**H16_A0960, Uncharacterized protein, Cupriavidus necator**

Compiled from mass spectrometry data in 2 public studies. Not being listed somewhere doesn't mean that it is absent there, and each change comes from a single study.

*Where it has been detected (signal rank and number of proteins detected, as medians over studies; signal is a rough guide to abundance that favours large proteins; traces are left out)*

cultured cells; #1100 of 3100 (2 studies, 910 to 1300)

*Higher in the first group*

Cupriavidus necator H16 strain 2071 autotrophic cultures | 5% CO2 vs 0.05% CO2 | 2.1× (n=3)

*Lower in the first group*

Cupriavidus necator H16 cells from substrate-limited chemostats | dilution rate 0.25 per h vs 0.05 per h, both fructose-limited | 5.4× (n=4)
Cupriavidus necator H16 cells from substrate-limited chemostats | dilution rate 0.25 per h vs 0.05 per h, both formate-limited | 5.4× (n=4)